# Drosophila melanogaster Ube4A Ubiquitin conjugation factor E4 A [Q9U4F8]

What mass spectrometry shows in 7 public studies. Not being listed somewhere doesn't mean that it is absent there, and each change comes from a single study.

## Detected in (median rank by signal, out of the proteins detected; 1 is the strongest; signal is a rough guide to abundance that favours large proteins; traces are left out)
* S2R+ cells [rank 600 of 4200 (1 study)]
* testis [rank 1500 of 5700 (1 study)]
* head [rank 2500 of 5300 (3 studies, 1100 to 3800)]
* prepupa [rank 4300 of 6900 (1 study)]

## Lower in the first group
* 0 h RPF vs -4 h RPF — midguts of w1118 Drosophila melanogaster animals — quantified only in -4 h RPF (n=4)